**Arabidopsis thaliana Probable pre-mRNA-splicing factor ATP-dependent RNA helicase DEAH4 (At1g27900)**

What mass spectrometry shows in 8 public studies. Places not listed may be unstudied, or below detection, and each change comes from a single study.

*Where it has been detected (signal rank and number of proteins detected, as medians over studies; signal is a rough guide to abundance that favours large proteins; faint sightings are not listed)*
• mature pollen	no. 2300 of 3700 (1 study)
• seedling	no. 3300 of 6000 (2 studies, 2500 to 4000)
• seed	no. 4300 of 7800 (1 study)
• root	no. 4600 of 7600 (3 studies, 3300 to 4700)

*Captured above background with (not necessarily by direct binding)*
• ACINUS-VENUS-TurboID pull-down vs YFP-TurboID control pull-down, in anti-GFP pull-downs from nucleus-enriched extracts of 10-day-old Arabidopsis thaliana seedlings: quantified only in ACINUS bait (n=3)